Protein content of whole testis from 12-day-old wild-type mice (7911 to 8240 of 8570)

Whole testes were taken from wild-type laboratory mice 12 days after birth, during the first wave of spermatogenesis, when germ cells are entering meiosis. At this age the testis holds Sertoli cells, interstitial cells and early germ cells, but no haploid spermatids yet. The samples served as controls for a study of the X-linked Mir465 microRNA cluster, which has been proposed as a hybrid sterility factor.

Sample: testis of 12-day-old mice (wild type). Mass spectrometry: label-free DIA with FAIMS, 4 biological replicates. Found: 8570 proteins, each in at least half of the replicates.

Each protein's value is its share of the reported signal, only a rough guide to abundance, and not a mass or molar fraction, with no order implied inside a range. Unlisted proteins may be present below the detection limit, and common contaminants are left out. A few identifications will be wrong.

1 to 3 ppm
symbol	name
Abcc9	ATP-binding cassette sub-family C member 9
Abi3bp	ABI family member 3 binding protein
Acsl5	Long-chain-fatty-acid--CoA ligase 5
Adat3	Probable inactive tRNA-specific adenosine deaminase-like protein 3
Adnp2	Activity-dependent neuroprotector homeobox protein 2
Adss1	Adenylosuccinate synthetase isozyme 1
Aebp2	Zinc finger protein AEBP2
Agtpbp1	Cytosolic carboxypeptidase 1
Aifm3	Apoptosis-inducing factor 3
Alox5ap	Arachidonate 5-lipoxygenase-activating protein
Ap1ar	AP1AR
Ap1g2	AP-1 complex subunit gamma-like 2
Ap1s3	AP-1 complex subunit sigma-3
Apbb1ip	Amyloid beta A4 precursor protein-binding family B member 1-interacting protein
Apof	Apolipoprotein F
Arap2	Arf-GAP with Rho-GAP domain, ANK repeat and PH domain-containing protein 2
Arhgap19	Rho GTPase-activating protein 19
Arhgef10l	Rho guanine nucleotide exchange factor 10-like protein
Arhgef16	Rho guanine nucleotide exchange factor 16
Arhgef25	Rho guanine nucleotide exchange factor 25
Armc5	Armadillo repeat-containing protein 5
Asb3	Ankyrin repeat and SOCS box protein 3
Ash1l	Histone-lysine N-methyltransferase ASH1L
Aspm	Abnormal spindle-like microcephaly-associated protein homolog
Atf6	Cyclic AMP-dependent transcription factor ATF-6 alpha
Atg9a	Autophagy-related protein 9A
Atxn1	Ataxin-1
Axin1	Axin-1
Bcan	Brevican core protein
Bcorl1	BCL-6 corepressor-like protein 1
Bmal1	Basic helix-loop-helix ARNT-like protein 1
Brca2	Breast cancer type 2 susceptibility protein homolog
Btbd1	BTB/POZ domain-containing protein 1
C4bpa	C4b-binding protein
C8b	Complement component C8 beta chain
Cadm4	Cell adhesion molecule 4
Camkv	CaM kinase-like vesicle-associated protein
Caskin2	Caskin-2
Castor2	Cytosolic arginine sensor for mTORC1 subunit 2
Ccdc69	Coiled-coil domain-containing protein 69
Ccnb1ip1	E3 ubiquitin-protein ligase CCNB1IP1
Ccnb2	G2/mitotic-specific cyclin-B2
Ccnd1	G1/S-specific cyclin-D1
Ccpg1	Cell cycle progression protein 1
Cdc42bpg	Serine/threonine-protein kinase MRCK gamma
Cdc42ep1	Cdc42 effector protein 1
Cdc42ep2	Cdc42 effector protein 2
Cdc42ep3	Cdc42 effector protein 3
Cdca7	Cell division cycle-associated protein 7
Cdh1	Cadherin-1
Cenpk	Centromere protein K
Cenpl	Centromere protein L
Cenpq	Centromere protein Q
Cgrrf1	Cell growth regulator with RING finger domain protein 1
Chfr	E3 ubiquitin-protein ligase CHFR
Chsy1	Chondroitin sulfate synthase 1
Clec10a	C-type lectin domain family 10 member A
Cntrob	Centrobin
Coa8	Cytochrome c oxidase assembly factor 8
Cox10	Protoheme IX farnesyltransferase, mitochondrial
Cox4i2	Cytochrome c oxidase subunit 4 isoform 2, mitochondrial
Cpb2	Carboxypeptidase B2
Cpeb3	Cytoplasmic polyadenylation element-binding protein 3
Ct55	Cancer/testis antigen 55
Cyba	Cytochrome b-245 light chain
Cyfip2	Cytoplasmic FMR1-interacting protein 2
Cyp4f13	Cytochrome P450 CYP4F13
Dapk2	Death-associated protein kinase 2
Dapk3	Death-associated protein kinase 3
Dcxr	L-xylulose reductase
Dennd1b	DENN domain-containing protein 1B
Dennd4a	DENN/MADD domain containing 4A
Dennd5b	DENN domain-containing protein 5B
Dgcr6	Protein DGCR6
Dgka	Diacylglycerol kinase alpha
Dgkh	Diacylglycerol kinase eta
Dipk1a	Divergent protein kinase domain 1A
Dis3l	DIS3-like exonuclease 1
Dkk3	Dickkopf-related protein 3
Dnajc28	DnaJ homolog subfamily C member 28
Dpep2	Dipeptidase 2
Dsp	Desmoplakin
Ecm2	Extracellular matrix protein 2
Efcab2	Dynein regulatory complex protein 8
Ephb1	Ephrin type-B receptor 1
Esr1	Estrogen receptor
Extl3	Exostosin-like 3
Faap100	Fanconi anemia core complex-associated protein 100
Fam177a1	Protein FAM177A1
Fam184b	Protein FAM184B
Fam8a1	Family with sequence similarity 8, member A1
Fastkd5	FAST kinase domain-containing protein 5, mitochondrial
Fbln2	Fibulin-2
Fbxo15	F-box only protein 15
Fbxw7	F-box/WD repeat-containing protein 7
Fermt3	Fermitin family homolog 3
Fgd4	FYVE, RhoGEF and PH domain-containing protein 4
Fgfrl1	Fibroblast growth factor receptor-like 1
Fmo4	Dimethylaniline monooxygenase [N-oxide-forming] 4
Frmd6	FERM domain-containing protein 6
Fstl1	Follistatin-related protein 1
Fstl3	Follistatin-related protein 3
Garem1	GRB2-associated and regulator of MAPK protein
Gas8	Dynein regulatory complex subunit 4
Gbp3	Guanylate-binding protein 3
Gbp9	Guanylate-binding protein 9
Glb1l2	Beta-galactosidase-1-like protein 2
Gldc	Glycine dehydrogenase (decarboxylating), mitochondrial
Gm17266	Predicted gene, 17266
Gpat4	Glycerol-3-phosphate acyltransferase 4
Gpatch2	G patch domain-containing protein 2
Gpatch3	G patch domain-containing protein 3
Gpbp1l1	Vasculin-like protein 1
Gprin3	G protein-regulated inducer of neurite outgrowth 3
Gstt2	Glutathione S-transferase theta-2
Gulp1	PTB domain-containing engulfment adapter protein 1
Hdac7	Histone deacetylase 7
Hebp1	Heme-binding protein 1
Heca	Hdc homolog, cell cycle regulator
Heph	Hephaestin
Hfm1	Probable ATP-dependent DNA helicase HFM1
Hic1	Hypermethylated in cancer 1 protein
Homez	Homeobox and leucine zipper protein Homez
Hoxd9	Homeobox protein Hox-D9
Hpgd	15-hydroxyprostaglandin dehydrogenase [NAD(+)]
Hsf1	Heat shock factor protein 1
Ifi204	Interferon-activable protein 204
Ifi47	GTP-binding protein
Ift80	Intraflagellar transport protein 80 homolog
Igfbp4	Insulin-like growth factor-binding protein 4
Ing1	Inhibitor of growth protein 1
Inhbb	Inhibin beta B chain
Isg20l2	Interferon-stimulated 20 kDa exonuclease-like 2
Josd1	Josephin-1
Kansl2	KAT8 regulatory NSL complex subunit 2
Kash5	Protein KASH5
Kat2b	Histone acetyltransferase KAT2B
Kbtbd11	Kelch repeat and BTB domain-containing protein 11
Kbtbd7	Kelch repeat and BTB (POZ) domain containing 7
Kctd15	BTB/POZ domain-containing protein KCTD15
Kif14	Kinesin-like protein KIF14
Kmt2c	Histone-lysine N-methyltransferase 2C
Knl1	Outer kinetochore KNL1 complex subunit KNL1
Ldlrap1	Low density lipoprotein receptor adapter protein 1
Letm2	LETM1 domain-containing protein LETM2, mitochondrial
Lgals3	Galectin-3
Lhcgr	Lutropin-choriogonadotropic hormone receptor
Lins1	Protein Lines homolog 1
Lmbrd2	G-protein coupled receptor-associated protein LMBRD2
Lratd1	Protein LRATD1
Ltbp2	Latent-transforming growth factor beta-binding protein 2
Lypd4	Ly6/PLAUR domain-containing protein 4
Mafg	Transcription factor MafG
Manea	Glycoprotein endo-alpha-1,2-mannosidase
Map3k20	Mitogen-activated protein kinase kinase kinase 20
Mastl	Serine/threonine-protein kinase greatwall
Metap1d	Methionine aminopeptidase 1D, mitochondrial
Mettl18	Histidine protein methyltransferase 1 homolog
Mettl25	Probable methyltransferase-like protein 25
Mex3c	RNA-binding E3 ubiquitin-protein ligase MEX3C
Mfap3	Microfibril-associated glycoprotein 3
Mgst3	Glutathione S-transferase 3, mitochondrial
Mical2	[F-actin]-monooxygenase MICAL2
Mlx	Max-like protein X
Mlxip	MLX-interacting protein
Mon1b	Vacuolar fusion protein MON1 homolog B
Mospd3	Motile sperm domain-containing protein 3
Msantd4	Myb/SANT-like DNA-binding domain-containing protein 4
Msl1	Male-specific lethal 1 homolog
Mthfsl	5-formyltetrahydrofolate cyclo-ligase
Myo1e	Unconventional myosin-Ie
Nanos3	Nanos homolog 3
Nat9	Alpha/beta-tubulin-N-acetyltransferase 9
Nav1	Neuron navigator 1
Nde1	Nuclear distribution protein nudE homolog 1
Ndst3/Ndst4	Bifunctional heparan sulfate N-deacetylase/N-sulfotransferase 3
Neil2	Endonuclease 8-like 2
Nhs	NHS actin remodeling regulator
Nol3	Nucleolar protein 3
Nphp1	Nephrocystin-1
P2rx7	P2X purinoceptor 7
Papss2	Bifunctional 3'-phosphoadenosine 5'-phosphosulfate synthase 2
Paqr7	Membrane progestin receptor alpha
Pbx2	Pre-B-cell leukemia transcription factor 2
Pde4d	3',5'-cyclic-AMP phosphodiesterase 4D
Pde8b	High affinity cAMP-specific and IBMX-insensitive 3',5'-cyclic phosphodiesterase 8B
Peak1	Inactive tyrosine-protein kinase PEAK1
Peli1	E3 ubiquitin-protein ligase pellino homolog 1
Phf1	PHD finger protein 1
Phf11	PHD finger protein 11
Phf20	PHD finger protein 20
Phldb2	Pleckstrin homology-like domain family B member 2
Phtf1	Protein PHTF1
Piwil1	Piwi-like protein 1
Pknox2	Homeobox protein PKNOX2
Plekha2	Pleckstrin homology domain-containing family A member 2
Plekhh2	Pleckstrin homology domain-containing family H member 2
Plvap	Plasmalemma vesicle-associated protein
Pnpla2	Patatin-like phospholipase domain-containing protein 2
Podxl	Podocalyxin
Pon2	Serum paraoxonase/arylesterase 2
Pot1b	Protection of telomeres protein 1
Ppip5k1	Inositol hexakisphosphate and diphosphoinositol-pentakisphosphate kinase 1
Ppl	Periplakin
Ppm1d	Protein phosphatase 1D
Ppp1r16a	Protein phosphatase 1 regulatory subunit 16A
Ppp2r3a	3222402P14Rik protein
Pramel3e	Expressed sequence AV320801
Prdm10	PR domain zinc finger protein 10
Proc	Vitamin K-dependent protein C
Prodh	Proline dehydrogenase 1, mitochondrial
Ptpdc1	Protein tyrosine phosphatase domain-containing protein 1
Ptprd	Receptor-type tyrosine-protein phosphatase delta
Ptprk	Receptor-type tyrosine-protein phosphatase kappa
Pyroxd1	Pyridine nucleotide-disulfide oxidoreductase domain-containing protein 1
Q3UE31	Uncharacterized protein KIAA0930 homolog
Q9CQ90	Uncharacterized protein C9orf85 homolog
Q9CR55	UPF0547 protein C16orf87 homolog
Qprt	Nicotinate-nucleotide pyrophosphorylase [carboxylating]
Rad51ap2	RAD51 associated protein 2
Rassf5	Ras association domain-containing protein 5
Rbm4	RNA-binding protein 4
Repin1	DNA-binding protein REPIN1
Resf1	Retroelement silencing factor 1
Rest	RE1-silencing transcription factor
Rev1	DNA repair protein REV1
Rftn2	Raftlin-2
Rnf170	E3 ubiquitin-protein ligase RNF170
Rnf4	E3 ubiquitin-protein ligase RNF4
Rpl39l	Large ribosomal subunit protein eL39-like
Rps6kc1	Ribosomal protein S6 kinase delta-1
Rttn	Rotatin
S100a9	Protein S100-A9
Saa4	Serum amyloid A-4 protein
Samtor	S-adenosylmethionine sensor upstream of mTORC1
Scara3	Scavenger receptor class A member 3
Serpina10	Protein Z-dependent protease inhibitor
Sesn3	Sestrin-3
Setd1b	Histone-lysine N-methyltransferase SETD1B
Setd7	Histone-lysine N-methyltransferase SETD7
Sgo2a	Shugoshin 2A
Sh3pxd2a	SH3 and PX domain-containing protein 2A
Sh3tc2	SH3 domain and tetratricopeptide repeat-containing protein 2
Sharpin	Sharpin
Shb	SH2 domain-containing adapter protein B
Shroom4	Protein Shroom4
Sinhcaf	SIN3-HDAC complex-associated factor
Sirt7	NAD-dependent protein deacetylase sirtuin-7
Slc25a28	Mitoferrin-2
Slc36a1	Proton-coupled amino acid transporter 1
Slc4a8	Electroneutral sodium bicarbonate exchanger 1
Slc6a14	Sodium- and chloride-dependent neutral and basic amino acid transporter B(0+)
Slc9a8	Sodium/hydrogen exchanger 8
Slf1	SMC5-SMC6 complex localization factor protein 1
Snapc3	snRNA-activating protein complex subunit 3
Snx25	Sorting nexin-25
Sobp	Sine oculis-binding protein homolog
Sox30	Transcription factor SOX-30
Sp4	Transcription factor Sp4
Spns1	Protein spinster homolog 1
Srek1	Splicing regulatory glutamine/lysine-rich protein 1
Steap4	Metalloreductase STEAP4
Ston1	Stonin-1
Ston2	Stonin-2
Sufu	Suppressor of fused homolog
Surf2	Surfeit locus protein 2
Tada1	Transcriptional adapter 1
Tada2b	Transcriptional adaptor 2B
Taf1a	TATA box-binding protein-associated factor RNA polymerase I subunit A
Tbccd1	TBCC domain-containing protein 1
TCAIM	T-cell activation inhibitor, mitochondrial
Tesk1	Dual specificity testis-specific protein kinase 1
Tfb2m	Dimethyladenosine transferase 2, mitochondrial
Tgfb1	Transforming growth factor beta-1 proprotein
Thra	Thyroid hormone receptor alpha
Ticrr	Treslin
Timm17a	Mitochondrial import inner membrane translocase subunit Tim17-A
Tinagl1	Tubulointerstitial nephritis antigen-like
Tmco6	Transmembrane and coiled-coil domain-containing protein 6
Tmem131l	Transmembrane protein 131-like
Tmem143	Transmembrane protein 143
Tmem160	Transmembrane protein 160
Tmem164	Transmembrane protein 164
Tmem53	Transmembrane protein 53
Tmem63a	Mechanosensitive cation channel TMEM63A
Tmem68	DGAT1/2-independent enzyme synthesizing storage lipids
Tnfaip3	Tumor necrosis factor alpha-induced protein 3
Tnfaip8l2	Tumor necrosis factor alpha-induced protein 8-like protein 2
Topaz1	Protein TOPAZ1
Traf7	E3 ubiquitin-protein ligase TRAF7
Trak1	Trafficking kinesin-binding protein 1
Trappc14	Trafficking protein particle complex subunit 14
Triap1	TP53-regulated inhibitor of apoptosis 1
Trim13	E3 ubiquitin-protein ligase TRIM13
Trim14	Tripartite motif-containing protein 14
Trim59	Tripartite motif-containing protein 59
Tsga10	Testis-specific gene 10 protein
Ttc14	Tetratricopeptide repeat protein 14
Ttc17	Tetratricopeptide repeat protein 17
Ttc3	E3 ubiquitin-protein ligase TTC3
Ttc8	Tetratricopeptide repeat protein 8
Ttf1	Transcription termination factor 1
Ttpal	Alpha-tocopherol transfer protein-like
Tube1	Tubulin epsilon chain
Txndc11	Thioredoxin domain-containing protein 11
Ubox5	RING finger protein 37
Urgcp	Up-regulator of cell proliferation
Usp33	Ubiquitin carboxyl-terminal hydrolase 33
Usp6nl	USP6 N-terminal-like protein
Vgll4	Transcription cofactor vestigial-like protein 4
Vstm4	V-set and transmembrane domain-containing protein 4
Xylt1	Xylosyltransferase 1
Ypel5	Protein yippee-like 5
Zbed3	Zinc finger BED domain-containing protein 3
Zbtb17	Zinc finger and BTB domain-containing protein 17
Zbtb2	Zinc finger and BTB domain containing 2
Zbtb33	Transcriptional regulator Kaiso
Zc3h8	Zinc finger CCCH domain-containing protein 8
Zdhhc5	Palmitoyltransferase ZDHHC5
Zfp120	Zinc finger protein 120
Zfp292	Zinc finger protein 292
Zmat5	Zinc finger matrin-type protein 5
Znf146	Zinc finger protein OZF
Znf280d	Zinc finger protein 280D
Znf445	Zinc finger protein 445
Znf48	Zinc finger protein 48
Znf513	Zinc finger protein 513
Znf629	Zinc finger protein 629
Znf746	Zinc finger protein 746
Zxdb	Zinc finger X-linked protein ZXDB